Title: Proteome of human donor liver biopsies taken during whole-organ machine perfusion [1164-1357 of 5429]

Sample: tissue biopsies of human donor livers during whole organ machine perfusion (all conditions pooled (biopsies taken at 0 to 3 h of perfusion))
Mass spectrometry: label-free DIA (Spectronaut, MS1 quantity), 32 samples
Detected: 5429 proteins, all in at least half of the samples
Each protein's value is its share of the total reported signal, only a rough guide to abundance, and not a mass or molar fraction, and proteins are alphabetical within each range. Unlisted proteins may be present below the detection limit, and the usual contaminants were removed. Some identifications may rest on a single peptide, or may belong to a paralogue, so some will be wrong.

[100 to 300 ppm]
Complex I assembly factor ACAD9, mitochondrial (ACAD9); Medium-chain acyl-CoA ligase ACSF2, mitochondrial (ACSF2); Aminoacyl tRNA synthase complex-interacting multifunctional protein 1 (AIMP1); Aldo-keto reductase family 1 member B1 (AKR1B1); AP-1 complex subunit beta-1 (AP1B1); Apolipoprotein B-100 (APOB); ADP-ribosylation factor 5 (ARF5); Rho GTPase-activating protein 17 (ARHGAP17).
Actin-related protein 2/3 complex subunit 1A (ARPC1A); Putative lipid scramblase CLPTM1 (CLPTM1); Bifunctional coenzyme A synthase (COASY); ATP-dependent RNA helicase DDX19A (DDX19A); 5-hydroxymethyl-dUMP N-hydrolase (DNPH1); Peptidyl-prolyl cis-trans isomerase FKBP4 (FKBP4); Tissue alpha-L-fucosidase (FUCA1); Glycerol kinase (GK).
Alanine aminotransferase 2 (GPT2); Isocitrate dehydrogenase [NAD] subunit alpha, mitochondrial (IDH3A); 2-hydroxyacyl-CoA lyase 2 (ILVBL); 3-ketodihydrosphingosine reductase (KDSR); Kinesin-like protein KIF7 (KIF7); Prolow-density lipoprotein receptor-related protein 1 (LRP1); Protein mago nashi homolog (MAGOH/MAGOHB); Microtubule-associated protein 4 (MAP4).
Metallothionein-2 (MT2A); S-methyl-5'-thioadenosine phosphorylase (MTAP); NADH dehydrogenase [ubiquinone] iron-sulfur protein 4, mitochondrial (NDUFS4); Dynamin-like GTPase OPA1, mitochondrial (OPA1); Oxysterol-binding protein 1 (OSBP); Programmed cell death protein 6 (PDCD6); Programmed cell death 6-interacting protein (PDCD6IP); Phytanoyl-CoA dioxygenase, peroxisomal (PHYH).
Pyridoxine-5'-phosphate oxidase (PNPO); Serum paraoxonase/arylesterase 2 (PON2); Serine/threonine-protein phosphatase PP1-gamma catalytic subunit (PPP1CC); 26S proteasome non-ATPase regulatory subunit 12 (PSMD12); 26S proteasome non-ATPase regulatory subunit 3 (PSMD3); Peptidyl-tRNA hydrolase 2, mitochondrial (PTRH2); Sigma non-opioid intracellular receptor 1 (SIGMAR1); Sorting nexin-5 (SNX5).
Serine/arginine-rich splicing factor 7 (SRSF7); Surfeit locus protein 4 (SURF4); Nesprin-1 (SYNE1); Sigma intracellular receptor 2 (TMEM97); E3 ubiquitin/ISG15 ligase TRIM25 (TRIM25); Thymidine phosphorylase (TYMP); Ufm1-specific protease 2 (UFSP2); Xylulose kinase (XYLB).

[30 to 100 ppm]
Long-chain specific acyl-CoA dehydrogenase, mitochondrial (ACADL); Lysosomal acid phosphatase (ACP2); Kynurenine formamidase (AFMID); Aminoacyl tRNA synthase complex-interacting multifunctional protein 2 (AIMP2); Aldo-keto reductase family 1 member B10 (AKR1B10); Delta-1-pyrroline-5-carboxylate synthase (ALDH18A1); Protein AMBP (AMBP); Aminomethyltransferase, mitochondrial (AMT); AP-1 complex subunit gamma-1 (AP1G1); AP-2 complex subunit sigma (AP2S1); ADP-ribosylation factor-like protein 8A (ARL8A); Acid ceramidase (ASAH1); Aspartyl/asparaginyl beta-hydroxylase (ASPH); ATPase family AAA domain-containing protein 3A (ATAD3A); Gamma-butyrobetaine dioxygenase (BBOX1); Complement C1r subcomponent (C1R).
UPF0598 protein C8orf82 (C8orf82); Complement component C9 (C9); Calpain-2 catalytic subunit (CAPN2); CD59 glycoprotein (CD59); Complement factor H-related protein 1 (CFHR1); 2',3'-cyclic-nucleotide 3'-phosphodiesterase (CNP); Ubiquinone biosynthesis protein COQ9, mitochondrial (COQ9); Coronin-1A (CORO1A); Cytochrome c oxidase subunit 6B1 (COX6B1); Dipeptidyl peptidase 1 (CTSC); Lanosterol 14-alpha demethylase (CYP51A1); Decorin (DCN); Dynactin subunit 1 (DCTN1); Diablo IAP-binding mitochondrial protein (DIABLO); Aspartyl aminopeptidase (DNPEP); Dolichol-phosphate mannosyltransferase subunit 1 (DPM1).
Elongation factor 1-beta (EEF1B2); EH domain-containing protein 2 (EHD2); Translation initiation factor eIF2B subunit alpha (EIF2B1); Eukaryotic translation initiation factor 3 subunit D (EIF3D); Eukaryotic translation initiation factor 3 subunit L (EIF3L); Phenylalanine--tRNA ligase beta subunit (FARSB); Fructosamine-3-kinase (FN3K); GTPase-activating protein and VPS9 domain-containing protein 1 (GAPVD1); Glycine--tRNA ligase (GARS1); Guanylate-binding protein 1 (GBP1); ATPase GET3 (GET3); GDP-L-fucose synthase (GFUS); Gamma-glutamylcyclotransferase (GGCT); Gamma-glutamyl hydrolase (GGH); Glutathione hydrolase 1 proenzyme (GGT1); Beta-galactosidase (GLB1).
Lactoylglutathione lyase (GLO1); Glycolipid transfer protein domain-containing protein 2 (GLTPD2); Mannose-1-phosphate guanylyltransferase regulatory subunit alpha (GMPPA); Bifunctional UDP-N-acetylglucosamine 2-epimerase/N-acetylmannosamine kinase (GNE); Glucosamine-6-phosphate deaminase 1 (GNPDA1); Eukaryotic peptide chain release factor GTP-binding subunit ERF3A (GSPT1); Glutathione S-transferase P (GSTP1); Protein deacetylase HDAC6 (HDAC6); E3 ubiquitin-protein ligase HECTD1 (HECTD1); HLA class I histocompatibility antigen, B alpha chain (HLA-B); High mobility group protein B1 (HMGB1); Heterogeneous nuclear ribonucleoprotein A/B (HNRNPAB); Heterogeneous nuclear ribonucleoprotein H2 (HNRNPH2); Heterochromatin protein 1-binding protein 3 (HP1BP3); Hypoxanthine-guanine phosphoribosyltransferase (HPRT1); HCLS1-binding protein 3 (HS1BP3).
3 beta-hydroxysteroid dehydrogenase type 7 (HSD3B7); Isoleucine--tRNA ligase, cytoplasmic (IARS1); Immunoglobulin heavy constant alpha 1 (IGHA1); Inter-alpha-trypsin inhibitor heavy chain H4 (ITIH4); Kinectin (KTN1); L-2-hydroxyglutarate dehydrogenase, mitochondrial (L2HGDH); LIM and SH3 domain protein 1 (LASP1); Galectin-1 (LGALS1); Legumain (LGMN); Lamin-B2 (LMNB2); Phosphatidate phosphatase LPIN2 (LPIN2); Alpha-2-macroglobulin receptor-associated protein (LRPAP1); Lysozyme C (LYZ); ADP-ribose glycohydrolase MACROD1 (MACROD1); Dual specificity mitogen-activated protein kinase kinase 2 (MAP2K2); Dual specificity mitogen-activated protein kinase kinase 4 (MAP2K4).
Mitogen-activated protein kinase 1 (MAPK1); Malignant T-cell-amplified sequence 1 (MCTS1); Melanoma inhibitory activity protein 2 (MIA2); 5-formyltetrahydrofolate cyclo-ligase (MTHFS); Diphosphomevalonate decarboxylase (MVD); NADH dehydrogenase [ubiquinone] 1 beta subcomplex subunit 6 (NDUFB6); NADH dehydrogenase [ubiquinone] 1 beta subcomplex subunit 7 (NDUFB7); Neurolysin, mitochondrial (NLN); Cleavage and polyadenylation specificity factor subunit 5 (NUDT21); 2-oxoglutarate dehydrogenase-like, mitochondrial (OGDHL); Phosphatidylcholine transfer protein (PCTP); Pyridoxal kinase (PDXK); Phosphatidylethanolamine N-methyltransferase (PEMT); Phosphomannomutase 2 (PMM2); Protein phosphatase 1A (PPM1A); Protein phosphatase 1 regulatory subunit 7 (PPP1R7).
Pre-mRNA-processing factor 19 (PRPF19); Prosaposin (PSAP); Proteasome subunit alpha type-5 (PSMA5); 26S proteasome non-ATPase regulatory subunit 11 (PSMD11); 26S proteasome non-ATPase regulatory subunit 5 (PSMD5); 26S proteasome non-ATPase regulatory subunit 7 (PSMD7); 26S proteasome non-ATPase regulatory subunit 8 (PSMD8); Polypyrimidine tract-binding protein 3 (PTBP3); Serine/threonine-protein phosphatase 2A activator (PTPA); Ras-related protein Rab-10 (RAB10); Ras-related protein Rab-5C (RAB5C); Ras-related protein Rab-8A (RAB8A); Ras-related C3 botulinum toxin substrate 2 (RAC2); Ran-specific GTPase-activating protein (RANBP1); Ribokinase (RBKS); RNA-binding protein 14 (RBM14).
Retinol-binding protein 5 (RBP5); Protein RER1 (RER1); All-trans-retinol 13,14-reductase (RETSAT); Small ribosomal subunit protein uS12 (RPS23); Ras-related protein R-Ras (RRAS); Protein S100-A10 (S100A10); Sorting and assembly machinery component 50 homolog (SAMM50); Translocation protein SEC63 homolog (SEC63); Serpin B8 (SERPINB8); Protein SET (SET); Splicing factor 3B subunit 1 (SF3B1); Solute carrier family 67 member A1 (SLC67A1); Small nuclear ribonucleoprotein-associated proteins B and B' (SNRPB/SNRPN); Small nuclear ribonucleoprotein Sm D1 (SNRPD1); Signal recognition particle 9 kDa protein (SRP9); Serine/arginine-rich splicing factor 6 (SRSF6).
Beta-galactoside alpha-2,6-sialyltransferase 1 (ST6GAL1); Signal transducer and activator of transcription 1-alpha/beta (STAT1); Protein SGT1 homolog (SUGT1); Transforming growth factor-beta-induced protein ig-h3 (TGFBI); Transmembrane 9 superfamily member 3 (TM9SF3); Bax inhibitor 1 (TMBIM6); Transmembrane emp24 domain-containing protein 4 (TMED4); Transmembrane emp24 domain-containing protein 5 (TMED5); Voltage-gated monoatomic cation channel TMEM109 (TMEM109); Translationally-controlled tumor protein (TPT1); Translocating chain-associated membrane protein 1 (TRAM1); Alpha-tocopherol transfer protein (TTPA); Tubulin alpha-1C chain (TUBA1C); E3 UFM1-protein ligase 1 (UFL1); Uroporphyrinogen decarboxylase (UROD); Synaptic vesicle membrane protein VAT-1 homolog (VAT1).
von Willebrand factor A domain-containing protein 2 (VWA2); Zinc finger FYVE domain-containing protein 9 (ZFYVE9).